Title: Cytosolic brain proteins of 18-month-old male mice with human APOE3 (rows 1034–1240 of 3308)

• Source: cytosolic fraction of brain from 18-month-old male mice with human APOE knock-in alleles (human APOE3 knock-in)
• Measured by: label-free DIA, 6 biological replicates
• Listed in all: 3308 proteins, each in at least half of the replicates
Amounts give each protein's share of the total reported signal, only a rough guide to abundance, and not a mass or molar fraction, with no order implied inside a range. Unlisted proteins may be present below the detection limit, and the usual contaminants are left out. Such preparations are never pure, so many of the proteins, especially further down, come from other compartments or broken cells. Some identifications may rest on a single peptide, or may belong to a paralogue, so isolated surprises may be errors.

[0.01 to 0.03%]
• Abi1 Abl interactor 1 | usual location: cytoplasm and nucleus
• Actn4 Alpha-actinin-4 | usual location: nucleus and cytoplasm
• Adissp Adipose-secreted signaling protein | usual location: secreted
• Ak4 Adenylate kinase 4, mitochondrial | usual location: mitochondrion
• Akap10 A-kinase anchor protein 10, mitochondrial | usual location: mitochondrion and membrane
• Akr1b8 Aldose reductase-related protein 2 | usual location: cytoplasm
• Akr1e2 1,5-anhydro-D-fructose reductase | usual location: cytoplasm
• Aldh4a1 Delta-1-pyrroline-5-carboxylate dehydrogenase, mitochondrial | usual location: mitochondrion
• Ap1g1 AP-1 complex subunit gamma-1 | usual location: Golgi and cytoplasmic vesicle
• Ap3m1 AP-3 complex subunit mu-1 | usual location: Golgi and cytoplasmic vesicle membrane
• Arcn1 Coatomer subunit delta | usual location: cytoplasm and Golgi
• Arhgap22 Rho GTPase-activating protein 22 | usual location: cytoplasm and nucleus
• Arhgef7 Rho guanine nucleotide exchange factor 7 | usual location: cell junction and focal adhesion
• Armc6 Armadillo repeat-containing protein 6
• Asns Asparagine synthetase [glutamine-hydrolyzing]
• Aspscr1 Tether containing UBX domain for GLUT4 | usual location: endomembrane system and endoplasmic reticulum
• Atp1a4 Sodium/potassium-transporting ATPase subunit alpha-4 | usual location: cell membrane
• Atp2b1 Plasma membrane calcium-transporting ATPase 1 | usual location: cell membrane and basolateral cell membrane
• Atp8a1 Phospholipid-transporting ATPase IA | usual location: cytoplasmic vesicle and secretory vesicle
• Bsn Protein bassoon | usual location: cytoplasm and presynaptic active zone
• C2cd2l Phospholipid transfer protein C2CD2L | usual location: endoplasmic reticulum and cell membrane
• Camk2d Calcium/calmodulin-dependent protein kinase type II subunit delta | usual location: cell membrane and sarcolemma
• Camk4 Calcium/calmodulin-dependent protein kinase type IV | usual location: cytoplasm and nucleus
• Caprin1 Caprin-1 | usual location: cytoplasm and cytoplasmic ribonucleoprotein granule
• Cars1 Cysteine--tRNA ligase, cytoplasmic | usual location: cytoplasm
• Ccar2 Cell cycle and apoptosis regulator protein 2 | usual location: nucleus and cytoplasm
• Cdipt CDP-diacylglycerol--inositol 3-phosphatidyltransferase | usual location: endoplasmic reticulum and cell membrane
• Cdv3 Protein CDV3 | usual location: cytoplasm
• Clasp2 CLIP-associating protein 2 | usual location: cytoplasm and cytoskeleton
• Cltb Clathrin light chain B | usual location: cytoplasmic vesicle membrane and membrane
• Comt Catechol O-methyltransferase | usual location: cytoplasm and cell membrane
• Copa Coatomer subunit alpha | usual location: cytoplasm and Golgi
• Cops5 COP9 signalosome complex subunit 5 | usual location: cytoplasm and cytosol
• Coro2b Coronin-2B | usual location: cytoplasm and cytoskeleton
• Cryl1 Lambda-crystallin homolog | usual location: cytoplasm
• Cul3 Cullin-3 | usual location: nucleus and Golgi
• Cyfip1 Cytoplasmic FMR1-interacting protein 1 | usual location: cytoplasm and perinuclear region
• Dbn1 Drebrin | usual location: cytoplasm and cell projection
• Dhx15 ATP-dependent RNA helicase DHX15 | usual location: nucleus and nucleolus
• Diras1 GTP-binding protein Di-Ras1 | usual location: cell membrane
• Dlg1 Disks large homolog 1 | usual location: cell membrane and basolateral cell membrane
• Dpp3 Dipeptidyl peptidase 3 | usual location: cytoplasm and cytosol
• Drg2 Developmentally-regulated GTP-binding protein 2 | usual location: nucleus and cytoplasm
• Eea1 Early endosome antigen 1 | usual location: cytoplasm and early endosome membrane
• Ehd1 EH domain-containing protein 1 | usual location: recycling endosome membrane and early endosome membrane
• Eif2a Eukaryotic translation initiation factor 2A
• Eif2b4 Translation initiation factor eIF2B subunit delta | usual location: cytoplasm and cytosol
• Eif2s2 Eukaryotic translation initiation factor 2 subunit 2 | usual location: cytoplasm and cytosol
• Eif3b Eukaryotic translation initiation factor 3 subunit B | usual location: cytoplasm and stress granule
• Eif3e Eukaryotic translation initiation factor 3 subunit E | usual location: cytoplasm and nucleus
• Eif3f Eukaryotic translation initiation factor 3 subunit F | usual location: cytoplasm
• Eif4a3 Eukaryotic initiation factor 4A-III | usual location: nucleus and cytoplasm
• Eif4g1 Eukaryotic translation initiation factor 4 gamma 1 | usual location: cytoplasm and nucleus
• Elavl1 ELAV-like protein 1 | usual location: cytoplasm and nucleus
• Elob Elongin-B | usual location: nucleus
• Elp1 Elongator complex protein 1 | usual location: cytoplasm and nucleus
• Etf1 Eukaryotic peptide chain release factor subunit 1 | usual location: cytoplasm
• Fam98b Protein FAM98B | usual location: nucleus and cytoplasm
• Farsa Phenylalanine--tRNA ligase alpha subunit | usual location: cytoplasm
• Fermt2 Fermitin family homolog 2 | usual location: cytoplasm and cell cortex
• Fhl1 Four and a half LIM domains protein 1 | usual location: cytoplasm and nucleus
• Fn3krp Ketosamine-3-kinase
• Fntb Protein farnesyltransferase subunit beta
• Fubp1 Far upstream element-binding protein 1 | usual location: nucleus
• Galk1 Galactokinase
• Gbe1 1,4-alpha-glucan-branching enzyme
• Gdap1l1 Ganglioside-induced differentiation-associated protein 1-like 1
• Gfus GDP-L-fucose synthase
• Ggct Gamma-glutamylcyclotransferase
• Git1 ARF GTPase-activating protein GIT1 | usual location: cytoplasm and presynapse
• Gmfb Glia maturation factor beta
• Gmppb Mannose-1-phosphate guanylyltransferase catalytic subunit beta | usual location: cytoplasm
• Gnal Guanine nucleotide-binding protein G(olf) subunit alpha | usual location: cell membrane
• Gnaq Guanine nucleotide-binding protein G(q) subunit alpha | usual location: cell membrane and Golgi
• Gnb5 Guanine nucleotide-binding protein subunit beta-5 | usual location: membrane
• Gnpda2 Glucosamine-6-phosphate deaminase 2 | usual location: cytoplasm
• Gpm6b Neuronal membrane glycoprotein M6-b | usual location: membrane and cell membrane
• Grk2 Beta-adrenergic receptor kinase 1 | usual location: cytoplasm and cell membrane
• Gss Glutathione synthetase
• Gstz1 Maleylacetoacetate isomerase | usual location: cytoplasm
• Hexb Beta-hexosaminidase subunit beta | usual location: lysosome and cytoplasmic vesicle
• Hibch 3-hydroxyisobutyryl-CoA hydrolase, mitochondrial | usual location: mitochondrion
• Hint2 Adenosine 5'-monophosphoramidase HINT2 | usual location: mitochondrion
• Hmgcl Hydroxymethylglutaryl-CoA lyase, mitochondrial | usual location: mitochondrion and peroxisome
• Hmox2 Heme oxygenase 2 | usual location: microsome membrane and endoplasmic reticulum
• Hnrnpa3 Heterogeneous nuclear ribonucleoprotein A3 | usual location: nucleus
• Hnrnpll Heterogeneous nuclear ribonucleoprotein L-like
• Hnrnpul2 Heterogeneous nuclear ribonucleoprotein U-like protein 2 | usual location: nucleus
• Hsd17b12 Very-long-chain 3-oxoacyl-CoA reductase | usual location: endoplasmic reticulum
• Huwe1 E3 ubiquitin-protein ligase HUWE1 | usual location: cytoplasm and nucleus
• Ighm Immunoglobulin heavy constant mu | usual location: secreted and cell membrane
• Impact Protein IMPACT | usual location: cytoplasm
• Itpa Inosine triphosphate pyrophosphatase | usual location: cytoplasm
• Itpr1 Inositol 1,4,5-trisphosphate-gated calcium channel ITPR1 | usual location: endoplasmic reticulum and cytoplasmic vesicle
• Jpt1 Jupiter microtubule associated homolog 1 | usual location: nucleus and cytoplasm
• Kars1 Lysine--tRNA ligase | usual location: cytoplasm and cytosol
• Kcnab2 Voltage-gated potassium channel subunit beta-2 | usual location: cytoplasm and membrane
• Kgd4 Alpha-ketoglutarate dehydrogenase component 4 | usual location: mitochondrion
• Kif21a Kinesin-like protein KIF21A | usual location: cytoplasm and cytoskeleton
• Kifbp KIF-binding protein | usual location: cytoplasm and cytoskeleton
• Kpna3 Importin subunit alpha-4 | usual location: cytoplasm and nucleus
• Lhpp Phospholysine phosphohistidine inorganic pyrophosphate phosphatase | usual location: cytoplasm and nucleus
• Lypla1 Acyl-protein thioesterase 1 | usual location: cytoplasm and cell membrane
• Map7d1 MAP7 domain-containing protein 1 | usual location: cytoplasm and cytoskeleton
• Mog Myelin-oligodendrocyte glycoprotein | usual location: membrane
• Mpp1 55 kDa erythrocyte membrane protein | usual location: cell membrane and cell projection
• Mtap S-methyl-5'-thioadenosine phosphorylase | usual location: cytoplasm and nucleus
• Mtcl3 Microtubule cross-linking factor 3 | usual location: membrane
• Mydgf Myeloid-derived growth factor | usual location: secreted and endoplasmic reticulum
• Myg1 MYG1 exonuclease | usual location: nucleus and nucleoplasm
• Nae1 NEDD8-activating enzyme E1 regulatory subunit | usual location: cell membrane
• Nagk N-acetyl-D-glucosamine kinase
• Nans N-acetylneuraminate-9-phosphate synthase | usual location: cytoplasm
• Nap1l4 Nucleosome assembly protein 1-like 4 | usual location: nucleus and cytoplasm
• Nav1 Neuron navigator 1 | usual location: cytoplasm and cytoskeleton
• Naxd ATP-dependent (S)-NAD(P)H-hydrate dehydratase | usual location: mitochondrion
• Necab2 N-terminal EF-hand calcium-binding protein 2 | usual location: cytoplasm and cell projection
• Nisch Nischarin | usual location: cell membrane and cytoplasm
• Nit1 Deaminated glutathione amidase | usual location: mitochondrion and cytoplasm
• Nudc Nuclear migration protein nudC | usual location: cytoplasm and cytoskeleton
• Oxsr1 Serine/threonine-protein kinase OSR1 | usual location: cytoplasm
• Pa2g4 Proliferation-associated protein 2G4 | usual location: cytoplasm and nucleus
• Pacsin2 Protein kinase C and casein kinase substrate in neurons protein 2 | usual location: cytoplasm and cytoskeleton
• Pak2 Serine/threonine-protein kinase PAK 2 | usual location: cytoplasm and nucleus
• Pak3 Serine/threonine-protein kinase PAK 3 | usual location: cytoplasm
• Pcbp3 Poly(rC)-binding protein 3 | usual location: cytoplasm
• Pcyt2 Ethanolamine-phosphate cytidylyltransferase
• Pdhx Pyruvate dehydrogenase protein X component, mitochondrial | usual location: mitochondrion
• Pdpk1 3-phosphoinositide-dependent protein kinase 1 | usual location: cytoplasm and nucleus
• Pepd Xaa-Pro dipeptidase
• Plch2 1-phosphatidylinositol 4,5-bisphosphate phosphodiesterase eta-2 | usual location: cytoplasm and cell membrane
• Plin3 Perilipin-3 | usual location: lipid droplet and endosome membrane
• Plpp3 Phospholipid phosphatase 3 | usual location: cell membrane and basolateral cell membrane
• Pnpo Pyridoxine-5'-phosphate oxidase
• Ppm1f Protein phosphatase 1F
• Ppm1h Protein phosphatase 1H | usual location: nucleus and cytoplasm
• Ppp1r11 E3 ubiquitin-protein ligase PPP1R11
• Ppp1r9b Neurabin-2 | usual location: cytoplasm and cytoskeleton
• Ppp2r1b Serine/threonine-protein phosphatase 2A 65 kDa regulatory subunit A beta isoform
• Prkar2a cAMP-dependent protein kinase type II-alpha regulatory subunit | usual location: cytoplasm and cell membrane
• Prkcsh Glucosidase 2 subunit beta | usual location: endoplasmic reticulum
• Prmt5 Protein arginine N-methyltransferase 5 | usual location: cytoplasm and nucleus
• Prune1 Exopolyphosphatase PRUNE1 | usual location: cytoplasm and nucleus
• Psmd13 26S proteasome non-ATPase regulatory subunit 13
• Psmd7 26S proteasome non-ATPase regulatory subunit 7
• Psmd8 26S proteasome non-ATPase regulatory subunit 8
• Ptges3 Prostaglandin E synthase 3 | usual location: cytoplasm
• Ptk2b Protein-tyrosine kinase 2-beta | usual location: cytoplasm and perinuclear region
• Q91V76 Ester hydrolase C11orf54 homolog | usual location: nucleus and cytoplasm
• Rab18 Ras-related protein Rab-18 | usual location: endoplasmic reticulum and Golgi
• Ranbp1 Ran-specific GTPase-activating protein
• Rap1a Ras-related protein Rap-1A | usual location: cell membrane and cell junction
• Rap1gap2 Rap1 GTPase-activating protein 2 | usual location: cytoplasm
• Rasal1 RasGAP-activating-like protein 1
• Rbbp7 Histone-binding protein RBBP7 | usual location: nucleus
• Rbm3 RNA-binding protein 3 | usual location: nucleus and cytoplasm
• Rbmxl1 RNA binding motif protein, X-linked-like-1 | usual location: nucleus
• Relch RAB11-binding protein RELCH | usual location: recycling endosome and Golgi
• Rheb GTP-binding protein Rheb | usual location: endomembrane system and lysosome
• RO60 RNA-binding protein Ro60 | usual location: cytoplasm
• Rock2 Rho-associated protein kinase 2 | usual location: cytoplasm and cell membrane
• Rpl34 Large ribosomal subunit protein eL34 | usual location: cytoplasm and cytosol
• Rpl39 Large ribosomal subunit protein eL39 | usual location: cytoplasm
• Rps11 Small ribosomal subunit protein uS17 | usual location: cytoplasm and nucleus
• Rps12 Small ribosomal subunit protein eS12 | usual location: nucleus and nucleolus
• Rps17 Small ribosomal subunit protein eS17 | usual location: cytoplasm and nucleus
• Ruvbl1 RuvB-like 1 | usual location: nucleus and nucleoplasm
• Scrn3 Secernin-3
• Sec31a Protein transport protein Sec31A | usual location: cytoplasm and cytoplasmic vesicle
• Serpina3k Serine protease inhibitor A3K | usual location: secreted
• Serpinb1b Leukocyte elastase inhibitor B | usual location: cytoplasm
• Setd7 Histone-lysine N-methyltransferase SETD7 | usual location: nucleus and chromosome
• Sf1 Splicing factor 1 | usual location: nucleus
• Sh3bgrl Adapter Sh3bgrl | usual location: cytoplasm and cytosol
• Sh3bgrl2 SH3 domain-binding glutamic acid-rich-like protein 2 | usual location: nucleus
• Sh3bgrl3 SH3 domain-binding glutamic acid-rich-like protein 3 | usual location: cytoplasm and cytosol
• Slc25a5 ADP/ATP translocase 2 | usual location: mitochondrion and membrane
• Slc3a2 Amino acid transporter heavy chain SLC3A2 | usual location: apical cell membrane and cell membrane
• Sncg Gamma-synuclein | usual location: cytoplasm and perinuclear region
• Snta1 Alpha-1-syntrophin | usual location: cell membrane and sarcolemma
• Snx3 Sorting nexin-3 | usual location: early endosome and cytoplasmic vesicle
• Strap Serine-threonine kinase receptor-associated protein | usual location: cytoplasm and nucleus
• Syn3 Synapsin-3 | usual location: cytoplasmic vesicle and secretory vesicle
• Syt5 Synaptotagmin-5 | usual location: cytoplasmic vesicle and secretory vesicle
• Tagln Transgelin | usual location: cytoplasm
• Tcea1 Transcription elongation factor A protein 1 | usual location: nucleus
• Thtpa Thiamine-triphosphatase | usual location: cytoplasm
• Tiprl TIP41-like protein | usual location: cytoplasm
• Tktl2 Transketolase-like protein 2
• Tnpo2 Transportin-2 | usual location: cytoplasm and nucleus
• Tpp2 Tripeptidyl-peptidase 2 | usual location: cytoplasm and nucleus
• Trap1 Heat shock protein 75 kDa, mitochondrial | usual location: mitochondrion
• Trim3 Tripartite motif-containing protein 3 | usual location: cytoplasm and early endosome
• Trio Triple functional domain protein | usual location: cytoplasm and cell projection
• Ttc1 Tetratricopeptide repeat protein 1
• Ttr Transthyretin | usual location: secreted
• Uap1l1 UDP-N-acetylhexosamine pyrophosphorylase-like protein 1
• Uba3 NEDD8-activating enzyme E1 catalytic subunit
• Ube2k Ubiquitin-conjugating enzyme E2 K | usual location: cytoplasm
• Ubr4 E3 ubiquitin-protein ligase UBR4 | usual location: cytoplasm and cytoskeleton
• Ufd1 Ubiquitin recognition factor in ER-associated degradation protein 1 | usual location: nucleus and cytoplasm
• Usp8 Ubiquitin carboxyl-terminal hydrolase 8 | usual location: cytoplasm and nucleus
• Vdac2 Non-selective voltage-gated ion channel VDAC2 | usual location: mitochondrion and membrane
• Vps26b Vacuolar protein sorting-associated protein 26B | usual location: cytoplasm and membrane
• Vps29 Vacuolar protein sorting-associated protein 29 | usual location: cytoplasm and membrane
• Wdr54 WD repeat-containing protein 54 | usual location: vesicle and cytoplasm
• Wdr7 WD repeat-containing protein 7